**UspA domain protein (HVO_0401) in Haloferax volcanii**

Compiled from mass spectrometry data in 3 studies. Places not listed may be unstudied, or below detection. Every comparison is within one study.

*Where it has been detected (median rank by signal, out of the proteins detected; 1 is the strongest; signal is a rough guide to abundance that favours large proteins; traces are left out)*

  cultured cells | no. 710 of 2100 (2 studies, 620 to 800)

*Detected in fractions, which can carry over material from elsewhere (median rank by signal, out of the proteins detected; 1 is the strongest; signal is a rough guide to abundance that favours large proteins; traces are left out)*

  cultured cells, soluble fraction | no. 190 of 2200 (1 study)
  cultured cells, membranes | no. 190 of 2200 (1 study)